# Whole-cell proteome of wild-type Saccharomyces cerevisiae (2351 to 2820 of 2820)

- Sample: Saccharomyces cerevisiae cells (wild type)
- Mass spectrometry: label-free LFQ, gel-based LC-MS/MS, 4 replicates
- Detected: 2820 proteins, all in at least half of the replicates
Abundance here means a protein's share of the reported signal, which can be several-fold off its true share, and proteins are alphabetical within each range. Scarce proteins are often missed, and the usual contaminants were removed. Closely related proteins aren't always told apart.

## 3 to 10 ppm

| Symbol | Name |
| --- | --- |
| ADA2 | SAGA complex subunit ADA2 |
| ADH4 | Alcohol dehydrogenase 4 |
| AIM10 | Probable proline--tRNA ligase, mitochondrial |
| APA2 | Diadenosine 5',5'''-P1,P4-tetraphosphate phosphorylase 2 |
| APL1 | AP-2 complex subunit beta |
| APL3 | AP-2 complex subunit alpha |
| ASI1 | ERAD-associated E3 ubiquitin-protein ligase ASI1 |
| ATG13 | Autophagy-related protein 13 |
| ATG21 | Autophagy-related protein 21 |
| ATG7 | Ubiquitin-like modifier-activating enzyme ATG7 |
| ATG8 | Autophagy-related protein 8 |
| ATM1 | Iron-sulfur clusters transporter ATM1, mitochondrial |
| ATP10 | Mitochondrial ATPase complex subunit ATP10 |
| ATP11 | Protein ATP11, mitochondrial |
| ATP16 | ATP synthase subunit delta, mitochondrial |
| AVT1 | Vacuolar amino acid transporter 1 |
| AVT7 | Vacuolar amino acid transporter 7 |
| BAR1 | Barrierpepsin |
| BEM1 | Bud emergence protein 1 |
| BEM3 | GTPase-activating protein BEM3 |
| BEM4 | GTPase-GDP dissociation stimulator BEM4 |
| BIK1 | Nuclear fusion protein BIK1 |
| BNA7 | Kynurenine formamidase |
| BNI4 | Protein BNI4 |
| BOL3 | BolA-like protein 3 |
| BRE2 | COMPASS component BRE2 |
| BUD14 | Bud site selection protein 14 |
| BUD16 | Putative pyridoxal kinase BUD16 |
| BUD17 | Putative pyridoxal kinase BUD17 |
| BUD2 | Inhibitory regulator protein BUD2/CLA2 |
| BUD3 | Bud site selection protein 3 |
| CAF4 | CCR4-associated factor 4 |
| CAF40 | Protein CAF40 |
| CBK1 | Serine/threonine-protein kinase CBK1 |
| CBP2 | Cytochrome B pre-mRNA-processing protein 2 |
| CCL1 | Cyclin CCL1 |
| CDC1 | Cell division control protein 1 |
| CDC123 | Translation initiation factor eIF2 assembly protein |
| CDC24 | Cell division control protein 24 |
| CFT1 | Protein CFT1 |
| CFT2 | Cleavage factor two protein 2 |
| CIT2 | Citrate synthase, peroxisomal |
| CLP1 | mRNA cleavage and polyadenylation factor CLP1 |
| CMR1 | DNA damage-binding protein CMR1 |
| COG2 | Conserved oligomeric Golgi complex subunit 2 |
| COG6 | Conserved oligomeric Golgi complex subunit 6 |
| COQ2 | 4-hydroxybenzoate polyprenyltransferase, mitochondrial |
| COQ3 | Ubiquinone biosynthesis O-methyltransferase, mitochondrial |
| COQ6 | Ubiquinone biosynthesis monooxygenase COQ6, mitochondrial |
| COS8/COS1/COS5/… | Protein COS8 |
| COX13 | Cytochrome c oxidase subunit 13, mitochondrial |
| COX15 | Heme A synthase COX15 |
| COX5A | Cytochrome c oxidase subunit 5A, mitochondrial |
| COX5B | Cytochrome c oxidase subunit 5B, mitochondrial |
| CPR8 | Peptidyl-prolyl cis-trans isomerase CYP8 |
| CSG2 | Mannosyl phosphorylinositol ceramide synthase regulatory protein CSG2 |
| CSN12 | Cop9 signalosome complex subunit 12 |
| CST6 | ATF/CREB activator 2 |
| CTO1 | Cold tolerance protein 1 |
| CTP1 | Tricarboxylate transport protein |
| CTR86 | Ataxin-10 homolog |
| CTS1 | Endochitinase |
| CUL3 | Cullin-3 |
| CUS1 | Cold sensitive U2 snRNA suppressor 1 |
| CWP1 | Cell wall protein CWP1 |
| DAD3 | DASH complex subunit DAD3 |
| DBF2 | Cell cycle protein kinase DBF2 |
| DCD1 | Deoxycytidylate deaminase |
| DCR2 | Phosphatase DCR2 |
| DGA1 | Diacylglycerol O-acyltransferase 1 |
| DGK1 | CTP-dependent diacylglycerol kinase 1 |
| DIA4 | Serine--tRNA ligase, mitochondrial |
| DIE2 | Dol-P-Glc:Glc(2)Man(9)GlcNAc(2)-PP-Dol alpha-1,2-glucosyltransferase |
| DML1 | Protein DML1 |
| DPB2 | DNA polymerase epsilon subunit B |
| DRN1 | CWF19-like protein DRN1 |
| DUO1 | DASH complex subunit DUO1 |
| DUS4 | tRNA-dihydrouridine(20a/20b) synthase [NAD(P)+] |
| EAF1 | Chromatin modification-related protein EAF1 |
| ECM25 | Protein ECM25 |
| EFM2 | Protein-lysine N-methyltransferase EFM2 |
| EGH1 | Ergosteryl-beta-glucosidase |
| ELP6 | Elongator complex protein 6 |
| ENB1 | Siderophore iron transporter ENB1 |
| EPT1 | Choline/ethanolaminephosphotransferase 1 |
| ERG28 | Ergosterol biosynthetic protein 28 |
| ERJ5 | ER-localized J domain-containing protein 5 |
| ESC1 | Silent chromatin protein ESC1 |
| FAB1 | 1-phosphatidylinositol 3-phosphate 5-kinase FAB1 |
| FCP1 | RNA polymerase II subunit A C-terminal domain phosphatase |
| FHL1 | Pre-rRNA-processing protein FHL1 |
| FKH1 | Fork head protein homolog 1 |
| FMP10 | Uncharacterized mitochondrial membrane protein FMP10 |
| FMP42 | Protein FMP42 |
| FTH1 | Iron transporter FTH1 |
| FZF1 | Zinc finger protein FZF1 |
| FZO1 | Mitofusin FZO1 |
| GAA1 | GPI transamidase component GAA1 |
| GAL83 | SNF1 protein kinase subunit beta-3 |
| GCG1 | Glutathione-specific gamma-glutamylcyclotransferase |
| GCN5 | Histone acetyltransferase GCN5 |
| GDB1 | Glycogen debranching enzyme |
| GID7 | GID complex subunit 7 |
| GLE1 | mRNA export factor GLE1 |
| GPA2 | Guanine nucleotide-binding protein alpha-2 subunit |
| GPN2 | GPN-loop GTPase 2 |
| GTR2 | GTP-binding protein GTR2 |
| GUP1 | Membrane-bound O-acyltransferase GUP1 |
| GYL1 | Probable GTPase-activating protein GYL1 |
| GYP7 | GTPase-activating protein GYP7 |
| HBN1 | Putative nitroreductase HBN1 |
| HEH2 | Inner nuclear membrane protein HEH2 |
| HER1 | HMG2-induced ER-remodeling protein 1 |
| HIR2 | Protein HIR2 |
| HPC2 | Histone promoter control protein 2 |
| HXT3 | Low-affinity glucose transporter HXT3 |
| IML1 | Vacuolar membrane-associated protein IML1 |
| IMP3 | U3 small nucleolar ribonucleoprotein protein IMP3 |
| INM2 | Inositol monophosphatase 2 |
| IOC4 | ISWI one complex protein 4 |
| IRA1 | Inhibitory regulator protein IRA1 |
| IRA2 | Inhibitory regulator protein IRA2 |
| IRC5 | Uncharacterized ATP-dependent helicase IRC5 |
| IST1 | Vacuolar protein sorting-associated protein IST1 |
| KCC4 | Probable serine/threonine-protein kinase KCC4 |
| KEI1 | Inositol phosphorylceramide synthase regulatory subunit KEI1 |
| KIN4 | Serine/threonine-protein kinase KIN4 |
| KIP3 | Kinesin-like protein KIP3 |
| KOG1 | Target of rapamycin complex 1 subunit KOG1 |
| KSP1 | Serine/threonine-protein kinase KSP1 |
| KTR7 | Probable mannosyltransferase KTR7 |
| LAC1 | Ceramide synthase LAC1 |
| LAG2 | Cullin-associated NEDD8-dissociated protein 1 homolog |
| LIP5 | Lipoyl synthase, mitochondrial |
| LNP1 | Endoplasmic reticulum junction formation protein lunapark |
| LSM3 | LSM complex subunit LSM3 |
| LSM5 | LSM complex subunit LSM5 |
| LTV1 | Protein LTV1 |
| MAG2 | E3 ubiquitin-protein ligase MAG2 |
| MAK10 | N-alpha-acetyltransferase 35, NatC auxiliary subunit |
| MAK3 | N-alpha-acetyltransferase 30 |
| MAM33 | Mitochondrial acidic protein MAM33 |
| MDL1 | ATP-dependent permease MDL1, mitochondrial |
| MED4 | Mediator of RNA polymerase II transcription subunit 4 |
| MEF2 | Ribosome-releasing factor 2, mitochondrial |
| MET2 | Homoserine O-acetyltransferase |
| MET4 | Transcriptional activator of sulfur metabolism MET4 |
| MET8 | Siroheme biosynthesis protein MET8 |
| MGR3 | Mitochondrial inner membrane i-AAA protease supercomplex subunit MGR3 |
| MIC26 | MICOS subunit MIC26 |
| MNL2 | Putative endoplasmic reticulum mannosidase MNL2 |
| MNR2 | Manganese resistance protein MNR2 |
| MOG1 | Nuclear import protein MOG1 |
| MPC1 | Mitochondrial pyruvate carrier 1 |
| MPE1 | Protein MPE1 |
| MPH1 | ATP-dependent DNA helicase MPH1 |
| MRP10 | Small ribosomal subunit protein mS37 |
| MRP49 | Large ribosomal subunit protein mL61 |
| MRPL11 | Large ribosomal subunit protein uL10m |
| MRPL20 | Large ribosomal subunit protein mL58 |
| MRPL25 | Large ribosomal subunit protein mL59 |
| MRPL27 | Large ribosomal subunit protein mL41 |
| MRPL33 | Large ribosomal subunit protein uL30m |
| MRPL51 | Large ribosomal subunit protein mL43 |
| MRPS16 | Small ribosomal subunit protein bS16m |
| MRPS18 | Small ribosomal subunit protein uS11m |
| MRPS28 | Small ribosomal subunit protein uS15m |
| MSC3 | Meiotic sister-chromatid recombination protein 3 |
| MSE1 | Glutamate--tRNA ligase, mitochondrial |
| MSH3 | DNA mismatch repair protein MSH3 |
| MSN4 | Zinc finger protein MSN4 |
| MST1 | Threonine--tRNA ligase, mitochondrial |
| MTQ2 | eRF1 methyltransferase catalytic subunit MTQ2 |
| MTR3 | Exosome complex component MTR3 |
| MUD1 | U1 small nuclear ribonucleoprotein A |
| MUP1 | High-affinity methionine permease |
| MXR2 | Peptide methionine sulfoxide reductase 2 |
| MZM1 | Mitochondrial zinc maintenance protein 1, mitochondrial |
| NAT2 | Putative N-terminal acetyltransferase 2 |
| NBA1 | Protein NBA1 |
| NCA2 | Nuclear control of ATPase protein 2 |
| NCB2 | Negative cofactor 2 complex subunit beta |
| NCR1 | NPC intracellular sterol transporter 1-related protein 1 |
| NDC80 | Kinetochore protein NDC80 |
| NHP10 | Non-histone protein 10 |
| NMD4 | Nonsense-mediated decay protein 4 |
| NNF2 | Protein NNF2 |
| NPP1 | Ectonucleotide pyrophosphatase/phosphodiesterase 1 |
| NQM1 | Transaldolase NQM1 |
| NSG2 | Protein NSG2 |
| NUP49 | Nucleoporin NUP49/NSP49 |
| NUT2 | Mediator of RNA polymerase II transcription subunit 10 |
| OAF1 | Oleate-activated transcription factor 1 |
| OCA5 | Oxidant-induced cell-cycle arrest protein 5 |
| OPI1 | Transcriptional repressor OPI1 |
| ORC1 | Origin recognition complex subunit 1 |
| ORC2 | Origin recognition complex subunit 2 |
| OSH3 | Oxysterol-binding protein homolog 3 |
| OSW7 | Outer spore wall protein 7 |
| OTU1 | Ubiquitin thioesterase OTU1 |
| PAL1 | Protein PAL1 |
| PBN1 | Protein PBN1 |
| PCL6 | PHO85 cyclin-6 |
| PDP3 | NuA3 HAT complex component PDP3 |
| PDR1 | Transcription factor PDR1 |
| PDR12 | ATP-dependent permease PDR12 |
| PEX22 | Peroxisome assembly protein 22 |
| PEX6 | Peroxisomal ATPase PEX6 |
| PGD1 | Mediator of RNA polymerase II transcription subunit 3 |
| PIH1 | Protein interacting with Hsp90 1 |
| PKH1 | Serine/threonine-protein kinase PKH1 |
| PLP1 | Phosducin-like protein 1 |
| PMT6 | Dolichyl-phosphate-mannose--protein mannosyltransferase 6 |
| PMT7 | Probable dolichyl-phosphate-mannose--protein mannosyltransferase 7 |
| POA1 | ADP-ribose 1''-phosphate phosphatase |
| POC4 | Proteasome chaperone 4 |
| POL3 | DNA polymerase delta catalytic subunit |
| POP1 | Ribonucleases P/MRP protein subunit POP1 |
| POP6 | Ribonucleases P/MRP protein subunit POP6 |
| PPH3 | Serine/threonine-protein phosphatase 4 catalytic subunit |
| PPN1 | Endopolyphosphatase |
| PPZ1 | Serine/threonine-protein phosphatase PP-Z1 |
| PRI2 | DNA primase large subunit |
| PRP28 | Pre-mRNA-splicing ATP-dependent RNA helicase PRP28 |
| PRP3 | U4/U6 small nuclear ribonucleoprotein PRP3 |
| PRP39 | Pre-mRNA-processing factor 39 |
| PRP4 | U4/U6 small nuclear ribonucleoprotein PRP4 |
| PRP40 | Pre-mRNA-processing protein PRP40 |
| PRP9 | Pre-mRNA-splicing factor PRP9 |
| PST1 | Cell wall mannoprotein PST1 |
| PUF2 | mRNA-binding protein PUF2 |
| PXP1 | 2-hydroxyacyl-CoA lyase |
| PXP2 | Peroxisomal protein 2 |
| RAD27 | Flap endonuclease 1 |
| RAD53 | Serine/threonine-protein kinase RAD53 |
| RAD7 | DNA repair protein RAD7 |
| RAS1 | Ras-like protein 1 |
| RBA50 | RNA polymerase II-associated protein RBA50 |
| RBS1 | RNA-binding suppressor of PAS kinase protein 1 |
| RER2 | Dehydrodolichyl diphosphate synthase complex subunit RER2 |
| REX3 | RNA exonuclease 3 |
| RIB2 | Bifunctional protein RIB2 |
| RIC1 | Guanine nucleotide exchange factor subunit RIC1 |
| RIM2 | Mitochondrial pyrimidine nucleotide transporter RIM2 |
| RIO1 | Serine/threonine-protein kinase RIO1 |
| RKM2 | Ribosomal lysine N-methyltransferase 2 |
| RMD1 | Sporulation protein RMD1 |
| RML2 | Large ribosomal subunit protein uL2m |
| RPB7 | DNA-directed RNA polymerase II subunit RPB7 |
| RPC19 | DNA-directed RNA polymerases I and III subunit RPAC2 |
| RPL15B | Large ribosomal subunit protein eL15B |
| RPM2 | Ribonuclease P protein component, mitochondrial |
| RRP36 | rRNA biogenesis protein RRP36 |
| RRT14 | Regulator of rDNA transcription protein 14 |
| RSE1 | Pre-mRNA-splicing factor RSE1 |
| RSM10 | Small ribosomal subunit protein uS10m |
| RSM7 | Small ribosomal subunit protein uS7m |
| RTC3 | Restriction of telomere capping protein 3 |
| RTP1 | RNA polymerase II assembly factor RTP1 |
| SAC3 | Nuclear mRNA export protein SAC3 |
| SAD1 | Pre-mRNA-splicing factor SAD1 |
| SAK1 | SNF1-activating kinase 1 |
| SAM3 | S-adenosylmethionine permease SAM3 |
| SCW10 | Probable family 17 glucosidase SCW10 |
| SCY1 | Protein kinase-like protein SCY1 |
| SDH5 | Succinate dehydrogenase assembly factor 2, mitochondrial |
| SDS3 | Transcriptional regulatory protein SDS3 |
| SEC11 | Signal peptidase complex catalytic subunit SEC11 |
| SEC22 | Protein transport protein SEC22 |
| SEC6 | Exocyst complex component SEC6 |
| SET1 | Histone-lysine N-methyltransferase, H3 lysine-4 specific |
| SET3 | SET domain-containing protein 3 |
| SGF73 | SAGA complex subunit SGF73 |
| SHQ1 | Protein SHQ1 |
| SHY1 | Cytochrome oxidase assembly protein SHY1 |
| SIF2 | SIR4-interacting protein SIF2 |
| SIR2 | NAD-dependent histone deacetylase SIR2 |
| SIR3 | Regulatory protein SIR3 |
| SIR4 | Regulatory protein SIR4 |
| SIW14 | Inositol diphosphatase SIW14 |
| SKG1 | Suppressor of lethality of KEX2 GAS1 double null mutant protein 1 |
| SKI6 | Exosome complex component SKI6 |
| SLM1 | Phosphatidylinositol 4,5-bisphosphate-binding protein SLM1 |
| SMB1 | Small nuclear ribonucleoprotein-associated protein B |
| SMC2 | Structural maintenance of chromosomes protein 2 |
| SMC6 | Structural maintenance of chromosomes protein 6 |
| SMD3 | Small nuclear ribonucleoprotein Sm D3 |
| SNF5 | SWI/SNF chromatin-remodeling complex subunit SNF5 |
| SNU23 | 23 kDa U4/U6.U5 small nuclear ribonucleoprotein component |
| SNU71 | U1 small nuclear ribonucleoprotein component SNU71 |
| SNX41 | Sorting nexin-41 |
| SPC1 | Signal peptidase complex subunit 1 |
| SPC19 | DASH complex subunit SPC19 |
| SPC34 | DASH complex subunit SPC34 |
| SPE1 | Ornithine decarboxylase |
| SPT20 | SAGA complex subunit SPT20 |
| SQS1 | Protein SQS1 |
| SRP102 | Signal recognition particle receptor subunit beta |
| SRY1 | L-threo-3-hydroxyaspartate ammonia-lyase |
| STR3 | Cystathionine beta-lyase |
| SWC4 | SWR1-complex protein 4 |
| SWI1 | SWI/SNF chromatin-remodeling complex subunit SWI1 |
| SYF2 | Pre-mRNA-splicing factor SYF2 |
| TAD3 | tRNA-specific adenosine deaminase subunit TAD3 |
| TAF11 | Transcription initiation factor TFIID subunit 11 |
| TAF2 | Transcription initiation factor TFIID subunit 2 |
| TAH11 | Cell division cycle protein CDT1 |
| TCM62 | Mitochondrial chaperone TCM62 |
| TDA9 | Probable transcription factor TDA9 |
| TEX1 | Protein TEX1 |
| TFB3 | RNA polymerase II transcription factor B subunit 3 |
| TGL3 | Triacylglycerol lipase 3 |
| TGL4 | Triacylglycerol lipase 4 |
| TGL5 | Triacylglycerol lipase 5 |
| THI20 | Hydroxymethylpyrimidine/phosphomethylpyrimidine kinase THI20 |
| THI7 | Thiamine transporter |
| THP2 | THO complex subunit THP2 |
| TIM10 | Mitochondrial import inner membrane translocase subunit TIM10 |
| TIM17 | Mitochondrial import inner membrane translocase subunit TIM17 |
| TIM21 | Mitochondrial import inner membrane translocase subunit TIM21 |
| TIP41 | Type 2A phosphatase activator TIP41 |
| TMA7 | Translation machinery-associated protein 7 |
| TMC1 | AN1-type zinc finger protein TMC1 |
| TOR2 | Serine/threonine-protein kinase TOR2 |
| TPT1 | tRNA 2'-phosphotransferase |
| TRE1 | Uncharacterized protein TRE1 |
| TRI1 | Protein TRI1 |
| TRM12 | tRNA wybutosine-synthesizing protein 2 |
| TRS33 | Trafficking protein particle complex subunit 33 |
| TSC10 | 3-ketodihydrosphingosine reductase TSC10 |
| UBP13 | Ubiquitin carboxyl-terminal hydrolase 13 |
| UFE1 | Syntaxin UFE1 |
| UIP3 | ULP1-interacting protein 3 |
| ULP1 | Ubiquitin-like-specific protease 1 |
| VAM3 | Syntaxin VAM3 |
| VAM6 | Vacuolar morphogenesis protein 6 |
| VHR1 | Transcription factor VHR1 |
| VMA22 | Vacuolar ATPase assembly protein VMA22 |
| VNX1 | Low affinity vacuolar monovalent cation/H(+) antiporter |
| VPS33 | Vacuolar protein sorting-associated protein 33 |
| VPS52 | Vacuolar protein sorting-associated protein 52 |
| VPS54 | Vacuolar protein sorting-associated protein 54 |
| VPS64 | Vacuolar protein sorting-associated protein 64 |
| VTS1 | RNA-binding protein VTS1 |
| XDJ1 | DnaJ protein homolog XDJ1 |
| YAP1802 | Clathrin coat assembly protein AP180B |
| YBL081W | Uncharacterized protein YBL081W |
| YBP2 | YAP1-binding protein 2 |
| YBR096W | Probable thioesterase YBR096W |
| YBR238C | RNA-binding protein RMD9-like, mitochondrial |
| YCG1 | Condensin complex subunit 3 |
| YCS4 | Condensin complex subunit 1 |
| YGL082W | Uncharacterized protein YGL082W |
| YGR127W | Uncharacterized protein YGR127W |
| YHR122W | MIP18 family protein YHR122W |
| YIF1 | Protein transport protein YIF1 |
| YIP5 | Protein YIP5 |
| YJL070C | Inactive deaminase YJL070C |
| YKU80 | ATP-dependent DNA helicase II subunit 2 |
| YLL032C | KH domain-containing protein YLL032C |
| YLR407W | Uncharacterized protein YLR407W |
| YML6 | Large ribosomal subunit protein uL4m |
| YMR124W | Uncharacterized protein YMR124W |
| YMR130W | Uncharacterized protein YMR130W |
| YMR295C | Uncharacterized protein YMR295C |
| YND1 | Golgi apyrase |
| YNL011C | Uncharacterized protein YNL011C |
| YOR1 | Oligomycin resistance ATP-dependent permease YOR1 |
| YOR111W | dTTP/UTP pyrophosphatase |
| YOS9 | Protein OS-9 homolog |
| YPK3 | Serine/threonine-protein kinase YPK3 |
| YPL245W | Uncharacterized protein YPL245W |
| YSC84 | Protein YSC84 |

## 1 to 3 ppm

| Gene | Description |
| --- | --- |
| ADR1 | Regulatory protein ADR1 |
| ALR1 | Magnesium transporter ALR1 |
| ARL3 | ADP-ribosylation factor-like protein 3 |
| ARP6 | Actin-like protein ARP6 |
| BRN1 | Condensin complex subunit 2 |
| BUD4 | Bud site selection protein 4 |
| CBP3 | Protein CBP3, mitochondrial |
| CHS2 | Chitin synthase 2 |
| COA6 | Cytochrome c oxidase assembly factor 6 |
| COX14 | Cytochrome c oxidase assembly protein COX14 |
| CSI1 | Cop9 signalosome-interactor 1 |
| CTM1 | Cytochrome c lysine N-methyltransferase 1 |
| CUE3 | RQC trigger complex subunit CUE3 |
| CWC15 | Pre-mRNA-splicing factor CWC15 |
| CWC2 | Pre-mRNA-splicing factor CWC2 |
| CWC21 | Pre-mRNA-splicing factor CWC21 |
| CYT1 | Cytochrome c1, heme protein, mitochondrial |
| EAF5 | Chromatin modification-related protein EAF5 |
| EPL1 | Enhancer of polycomb-like protein 1 |
| FAL1 | ATP-dependent RNA helicase FAL1 |
| FAR11 | Factor arrest protein 11 |
| FCF1 | rRNA-processing protein FCF1 |
| FMC1 | ATP synthase assembly factor FMC1, mitochondrial |
| FMP40 | Protein adenylyltransferase SelO, mitochondrial |
| FUB1 | Silencing boundary-establishment protein FUB1 |
| FUI1 | Uridine permease |
| GFD1 | mRNA transport factor GFD1 |
| HDA3 | HDA1 complex subunit 3 |
| HNT2 | Bis(5'-adenosyl)-triphosphatase |
| HSV2 | SVP1-like protein 2 |
| IMG1 | Large ribosomal subunit protein bL19m |
| IRC22 | Increased recombination centers protein 22 |
| JEM1 | DnaJ-like chaperone JEM1 |
| JSN1 | Protein JSN1 |
| KIN2 | Serine/threonine-protein kinase KIN2 |
| KTR5 | Probable mannosyltransferase KTR5 |
| KTR6 | Mannosyltransferase KTR6 |
| LAS21 | GPI ethanolamine phosphate transferase 2 |
| MED1 | Mediator of RNA polymerase II transcription subunit 1 |
| MFB1 | Mitochondrial F-box protein MFB1 |
| MGA2/SPT23 | Protein MGA2 |
| MIM2 | Mitochondrial import protein 2 |
| MMM1 | Maintenance of mitochondrial morphology protein 1 |
| MOD5 | tRNA dimethylallyltransferase |
| MRH4 | ATP-dependent RNA helicase MRH4, mitochondrial |
| MRPL50 | Large ribosomal subunit protein bL9m |
| MSO1 | Protein MSO1 |
| MSY1 | Tyrosine--tRNA ligase, mitochondrial |
| MTF1 | Mitochondrial transcription factor 1 |
| MUK1 | Protein MUK1 |
| OCA4 | Protein OCA4 |
| ORC3 | Origin recognition complex subunit 3 |
| PEX1 | Peroxisomal ATPase PEX1 |
| POF1 | Nicotinamide mononucleotide adenylyltransferase |
| POL32 | DNA polymerase delta subunit 3 |
| POP2 | Poly(A) ribonuclease POP2 |
| PRM5 | Pheromone-regulated membrane protein 5 |
| PRP45 | Pre-mRNA-processing protein 45 |
| PSK2 | Serine/threonine-protein kinase PSK2 |
| PXR1 | Protein PXR1 |
| RAD52 | DNA repair and recombination protein RAD52 |
| RDS3 | Pre-mRNA-splicing factor RDS3 |
| RGA2 | Rho-type GTPase-activating protein 2 |
| RIM15 | Serine/threonine-protein kinase RIM15 |
| RNA15 | mRNA 3'-end-processing protein RNA15 |
| RPC31 | DNA-directed RNA polymerase III subunit RPC7 |
| RPO41 | DNA-directed RNA polymerase, mitochondrial |
| RTT101 | Cullin-8 |
| SAC7 | GTPase-activating protein SAC7 |
| SKT5 | Chitin synthase regulator SKT5 |
| SLM5 | Asparagine--tRNA ligase, mitochondrial |
| SPC24 | Kinetochore protein SPC24 |
| SRB5 | Mediator of RNA polymerase II transcription subunit 18 |
| STU1 | Protein STU1 |
| SYN8 | Syntaxin-8 |
| TEL2 | Telomere length regulation protein TEL2 |
| TFC4 | Transcription factor tau 131 kDa subunit |
| TRM13 | tRNA:m(4)X modification enzyme TRM13 |
| UBX5 | UBX domain-containing protein 5 |
| VID30 | GID complex subunit 1 |
| VPS28 | Vacuolar protein sorting-associated protein 28 |
| YBR225W | Uncharacterized protein YBR225W |
| YDR222W | SVF1-like protein YDR222W |
| YEL043W | Uncharacterized protein YEL043W |
| YIH1 | Protein IMPACT homolog |
| YMR087W | Probable ADP-ribose 1''-phosphate phosphatase YML087W |
| YNL035C | Uncharacterized WD repeat-containing protein YNL035C |
| YRF1-2/YRF1-6/YRF1-4/… | Y' element ATP-dependent helicase protein 1 copy 2 |
| YVC1 | Calcium channel YVC1 |
| ZDS1 | Protein ZDS1 |
| ZIM17 | Mitochondrial protein import protein ZIM17 |

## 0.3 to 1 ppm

| Gene name | Protein |
| --- | --- |
| CDC4 | Cell division control protein 4 |
| HAL9 | Halotolerance protein 9 |
| IWR1 | RNA polymerase II nuclear localization protein IWR1 |
| RFT1 | Man(5)GlcNAc(2)-PP-dolichol translocation protein RFT1 |
| YLF2 | Obg-like ATPase homolog |
| YNL320W | Uncharacterized membrane protein YNL320W |